## CG10576 Uncharacterized protein, isoform A, Drosophila melanogaster [Q9VRP2]

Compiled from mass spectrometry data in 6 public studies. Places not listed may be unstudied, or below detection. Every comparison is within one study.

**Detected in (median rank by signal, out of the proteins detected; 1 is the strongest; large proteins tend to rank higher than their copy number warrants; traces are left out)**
- S2R+ cells	#320 of 4200 (1 study)
- midgut	#390 of 2400 (1 study)
- whole body	#480 of 3100 (1 study)
- male accessory gland	#360 of 1500 (1 study)
- head	#840 of 5300 (1 study)

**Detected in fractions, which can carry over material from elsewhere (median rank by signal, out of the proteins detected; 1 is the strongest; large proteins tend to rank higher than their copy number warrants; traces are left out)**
- embryo, nucleus	#180 of 3600 (1 study)